== Protein composition of the mouse hippocampus in an APP/PS1 Alzheimer's model study with tetrahydrocurcumin (1 to 266 of 4526) ==

Hippocampi were dissected from mice in a study of APP/PS1 transgenic mice, which carry mutant human amyloid precursor protein and presenilin-1 and build up amyloid-beta plaques, some of them treated with tetrahydrocurcumin. Tetrahydrocurcumin is a major metabolite of curcumin with reported anti-inflammatory, antioxidant and neuroprotective activity. Each sample pooled the hippocampi of three mice, was digested with trypsin and was measured by label-free proteomics, and the groups are combined here to describe the tissue as a whole.

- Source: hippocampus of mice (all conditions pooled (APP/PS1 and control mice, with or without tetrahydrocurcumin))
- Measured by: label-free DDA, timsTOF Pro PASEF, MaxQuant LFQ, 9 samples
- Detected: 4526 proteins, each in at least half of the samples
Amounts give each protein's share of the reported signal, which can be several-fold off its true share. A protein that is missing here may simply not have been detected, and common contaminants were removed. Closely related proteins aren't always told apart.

rank	symbol	abundance (%)	seen in
1	Sptan1	1.1	9/9
2	Tubb4b	0.96	9/9
3	Dpysl2	0.94	9/9
4	Cltc	0.89	9/9
5	Sptbn1	0.74	9/9
6	Map2	0.73	9/9
7	Mdh2	0.71	9/9
8	Tuba1a/Tuba3a	0.64	9/9
9	Actg1	0.62	9/9
10	Atp5f1b	0.6	9/9
11	Stxbp1	0.59	9/9
12	Dync1h1	0.52	9/9
13	Pkm	0.51	9/9
14	Atp5f1a	0.48	9/9
15	Syn2	0.48	9/9
16	Atp1a3	0.44	9/9
17	Pgk1	0.44	9/9
18	Syn1	0.42	9/9
19	Got2	0.41	9/9
20	Hspa8	0.4	9/9
21	Hsp90aa1	0.4	9/9
22	Atp6v1a	0.38	9/9
23	Nsf	0.38	9/9
24	Cnp	0.38	9/9
25	Cntn1	0.36	9/9
26	Aldoa	0.35	9/9
27	Atp6v1b2	0.34	9/9
28	Dnm1	0.33	9/9
29	Atp2b1	0.32	9/9
30	Aco2	0.32	9/9
31	Ank2	0.31	9/9
32	Atp1a2	0.31	9/9
33	Ywhae	0.31	9/9
34	Ywhaz	0.31	9/9
35	Map1b	0.3	9/9
36	Map1a	0.3	9/9
37	Crym	0.29	9/9
38	Gnao1	0.29	9/9
39	Eno1	0.28	9/9
40	Hk1	0.28	9/9
41	Tpi1	0.27	9/9
42	Wdr1	0.26	9/9
43	Synj1	0.25	9/9
44	Prkcg	0.25	9/9
45	Tnr	0.25	9/9
46	Prdx6	0.24	9/9
47	Eef1a1	0.24	9/9
48	Uba1	0.24	9/9
49	Eno2	0.24	9/9
50	Ckb	0.24	9/9
51	Crmp1	0.24	9/9
52	Slc1a2	0.24	9/9
53	Thy1	0.23	9/9
54	Syngap1	0.23	9/9
55	Dmxl2	0.22	9/9
56	Rab3a	0.22	9/9
57	Pgam1	0.22	9/9
58	Ap2b1	0.22	9/9
59	Mtco2	0.22	9/9
60	Ndufs1	0.21	9/9
61	Tubb4a	0.21	9/9
62	Camk2a	0.21	9/9
63	Pdha1	0.21	9/9
64	Abat	0.2	9/9
65	Ncam1	0.2	9/9
66	Actr3	0.2	9/9
67	Plec	0.2	9/9
68	Glud1	0.2	9/9
69	Vcp	0.2	9/9
70	Tuba4a	0.19	9/9
71	Gstm1	0.19	9/9
72	Hsp90ab1	0.19	9/9
73	Gdi1	0.19	9/9
74	Ppp2r1a	0.19	9/9
75	Pygb	0.19	9/9
76	Atp5pd	0.18	9/9
77	Tkt	0.18	9/9
78	Basp1	0.18	9/9
79	Ina	0.18	9/9
80	Camkv	0.18	9/9
81	Ogdh	0.18	9/9
82	Cadps	0.18	9/9
83	Slc25a12	0.18	9/9
84	Nme1	0.17	9/9
85	Gpi	0.17	9/9
86	Calm3/Calm2/Calm1	0.17	9/9
87	Ldhb	0.17	9/9
88	Pacsin1	0.17	9/9
89	Gdi2	0.17	9/9
90	Stx1b	0.17	9/9
91	Hbb-b1	0.17	9/9
92	Fasn	0.16	9/9
93	Hspa12a	0.16	9/9
94	Syt1	0.16	9/9
95	Napb	0.16	9/9
96	Gnb1	0.16	9/9
97	Gpd2	0.16	9/9
98	Myo5a	0.16	9/9
99	Tufm	0.16	9/9
100	Mapk1	0.16	9/9
101	Bsn	0.16	9/9
102	Atp6v1h	0.15	9/9
103	Acat1	0.15	9/9
104	Atp5mg	0.15	9/9
105	Actn4	0.15	9/9
106	Cs	0.15	9/9
107	Ncdn	0.15	9/9
108	Atp2b2	0.15	9/9
109	Pclo	0.15	9/9
110	Ldha	0.15	9/9
111	Rtn4	0.15	9/9
112	Plp1	0.15	9/9
113	Idh3a	0.15	9/9
114	Septin5	0.14	9/9
115	Dpp6	0.14	9/9
116	Gatd3	0.14	9/9
117	Macf1	0.14	9/9
118	Oxr1	0.14	9/9
119	Got1	0.14	9/9
120	Add1	0.14	9/9
121	Mdh1	0.14	9/9
122	Epb41l3	0.14	9/9
123	Myh10	0.14	9/9
124	Pdhb	0.14	9/9
125	Atp2a2	0.14	9/9
126	Sh3gl2	0.14	9/9
127	Cyc1	0.14	9/9
128	Rtn1	0.14	9/9
129	Uqcrc1	0.14	9/9
130	Pfkm	0.14	9/9
131	Atp6v0a1	0.13	9/9
132	Immt	0.13	9/9
133	Cpne6	0.13	9/9
134	Dnm1l	0.13	9/9
135	Tagln3	0.13	9/9
136	Eef2	0.13	9/9
137	Ap2a2	0.13	9/9
138	Nfasc	0.13	9/9
139	Cox4i1	0.13	9/9
140	Ap2a1	0.13	9/9
141	Hpca	0.13	9/9
142	Dbn1	0.13	9/9
143	Ca2	0.13	9/9
144	Dlat	0.13	9/9
145	Tubb2a	0.13	9/9
146	Nefm	0.13	9/9
147	Eef2k	0.13	7/9
148	Cfl1	0.13	9/9
149	Cct2	0.13	9/9
150	Ryr2	0.12	9/9
151	Ndufv1	0.12	9/9
152	Pfkl	0.12	9/9
153	Coro1a	0.12	9/9
154	Pfkp	0.12	9/9
155	Ndufa9	0.12	9/9
156	Wdr7	0.12	9/9
157	Cyfip2	0.12	9/9
158	Dctn1	0.12	9/9
159	Atp1b1	0.12	9/9
160	Gapdh	0.12	9/9
161	Vdac1	0.12	9/9
162	Camk2b	0.12	9/9
163	Plcb1	0.12	9/9
164	Aak1	0.12	9/9
165	Snap25	0.12	9/9
166	Sdha	0.12	9/9
167	Slc4a4	0.11	9/9
168	Slc17a7	0.11	9/9
169	Atp5f1c	0.11	9/9
170	Gfap	0.11	9/9
171	Atp5po	0.11	9/9
172	Amph	0.11	9/9
173	Hspd1	0.11	9/9
174	Nptn	0.11	9/9
175	Mbp	0.11	9/9
176	Aldoc	0.11	9/9
177	Prdx5	0.11	9/9
178	Ndufa8	0.11	9/9
179	Calr	0.11	9/9
180	Hnrnpk	0.11	9/9
181	Nckap1	0.11	9/9
182	Ndufs2	0.11	9/9
183	Septin7	0.11	9/9
184	Glul	0.11	9/9
185	Ppp1cb	0.11	9/9
186	Rtn3	0.11	9/9
187	Hspa4	0.11	9/9
188	Nbea	0.11	9/9
189	Otub1	0.11	9/9
190	Ppp3r1	0.11	9/9
191	Dld	0.1	9/9
192	Opa1	0.1	9/9
193	Rps27a/Uba52/Ubb/…	0.1	9/9
194	Fkbp1a	0.1	9/9
195	Hspa9	0.1	9/9
196	Add2	0.1	9/9
197	Sv2b	0.1	9/9
198	Cox6a1	0.1	9/9
199	Slc8a2	0.1	9/9
200	Hnrnpa2b1	0.1	9/9
201	Atp1a1	0.1	9/9
202	Canx	0.1	9/9
203	Pdia3	0.1	9/9
204	Hspa4l	0.1	9/9
205	Hspa5	0.099	9/9
206	Mapt	0.099	9/9
207	Snap91	0.098	9/9
208	Srcin1	0.098	9/9
209	Dpysl4	0.098	9/9
210	Ehd3	0.098	9/9
211	Stip1	0.098	9/9
212	Cct5	0.097	9/9
213	Pebp1	0.097	9/9
214	Npepps	0.096	9/9
215	Mbd5	0.096	9/9
216	Ndufb10	0.096	9/9
217	Sucla2	0.096	9/9
218	Ahcyl1	0.096	9/9
219	Matr3	0.096	9/9
220	Usp5	0.095	9/9
221	Epb41l1	0.095	9/9
222	Cand1	0.094	9/9
223	Bcan	0.094	9/9
224	Acly	0.094	9/9
225	Tln2	0.093	9/9
226	Atp6v0d1	0.092	9/9
227	H4c1	0.091	9/9
228	Fscn1	0.091	9/9
229	Sptb	0.09	9/9
230	Arhgdia	0.09	9/9
231	Oxct1	0.09	9/9
232	Ywhaq	0.09	9/9
233	Atp5pb	0.089	9/9
234	Tubb3	0.089	9/9
235	Pitpna	0.088	9/9
236	Gria2	0.088	9/9
237	Cct3	0.088	9/9
238	Slc3a2	0.087	9/9
239	Hnrnpa3	0.086	9/9
240	Nefl	0.086	9/9
241	Dctn2	0.085	9/9
242	Vsnl1	0.085	9/9
243	Dnajc5	0.085	9/9
244	Acot7	0.085	9/9
245	Gnaq	0.085	9/9
246	Sfpq	0.085	9/9
247	Prkcb	0.084	9/9
248	Ptk2b	0.084	9/9
249	Gls	0.084	9/9
250	Stx1a	0.083	9/9
251	Slc12a5	0.083	9/9
252	Idh3g	0.083	9/9
253	Kpnb1	0.083	9/9
254	Eef1a2	0.083	9/9
255	Aldh5a1	0.082	9/9
256	Dlg2	0.081	9/9
257	Ppa1	0.081	9/9
258	Atp5f1d	0.08	9/9
259	Nme2	0.08	9/9
260	Cap1	0.08	9/9
261	C1qbp	0.08	9/9
262	Sirpa	0.079	9/9
263	Rasal1	0.079	9/9
264	Pak6	0.078	6/9
265	Glb1	0.078	9/9
266	Ctsd	0.078	9/9

The most abundant proteins are typical of neurons: the spectrin and tubulin cytoskeleton, Dpysl2, Map2, the synapsins and synaptic vesicle machinery such as Stxbp1, Nsf and dynamin-1, with mitochondrial ATP synthase and glycolytic enzymes close behind. The myelin enzyme Cnp and the brain extracellular matrix protein tenascin-R are also high.